== Mitochondrial carrier (PLEOSDRAFT_1056786), Pleurotus ostreatus ==

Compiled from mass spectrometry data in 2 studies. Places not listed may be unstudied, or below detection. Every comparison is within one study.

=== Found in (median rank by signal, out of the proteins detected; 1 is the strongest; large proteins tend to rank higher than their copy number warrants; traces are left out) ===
- cultured cells: no. 850 of 3500 (2 studies)

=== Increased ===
- xylose only vs glucose only as carbon source [Pleurotus ostreatus mycelium grown in submerged culture]: 4.1× (n=2)
- 30% glucose/70% xylose vs glucose only as carbon source [Pleurotus ostreatus mycelium grown in submerged culture]: 1.8× (n=2)